**Octanoyl-CoA**

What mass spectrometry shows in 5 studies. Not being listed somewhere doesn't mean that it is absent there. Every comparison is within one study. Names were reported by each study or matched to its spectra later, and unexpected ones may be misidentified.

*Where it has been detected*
- infected red blood cells (Plasmodium falciparum with Homo sapiens) — 2 studies
- liver (Rattus norvegicus) — 2 studies
- embryo (Danio rerio) — 1 study
- BT-474 cells (Homo sapiens) — 1 study
- CAL-120 cells (Homo sapiens) — 1 study
- HCC1806 cells (Homo sapiens) — 1 study
- MCF7 cells (Homo sapiens) — 1 study
- MDA-MB-231 cells (Homo sapiens) — 1 study
- MDA-MB-468 cells (Homo sapiens) — 1 study
- SUM159PT cells (Homo sapiens) — 1 study
- heart (Mus musculus) — 1 study
- liver (Mus musculus) — 1 study
- heart (Rattus norvegicus) — 1 study

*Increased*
- human BT-474 breast cancer cells; 5 uM TVB-2640 vs untreated: 1.5x (n=3)
- human BT-474 breast cancer cells; 5 µM Fasnall vs vehicle: 4x (n=3)
- human BT-474 breast cancer cells; 10 µM Fasnall vs vehicle: 3.2x (n=3)
- human BT-474 breast cancer cells; 20 µM Fasnall vs vehicle: 3.5x (n=3)
- human BT-474 breast cancer cells; 40 µM Fasnall vs vehicle: 4.9x (n=3)
- human BT-474 breast cancer cells (intracellular metabolites); 5 uM Fasnall vs untreated: 2.1x (n=3)

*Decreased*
- human BT-474 breast cancer cells (intracellular metabolites); 40 uM Fasnall vs untreated: 2.1x (n=3)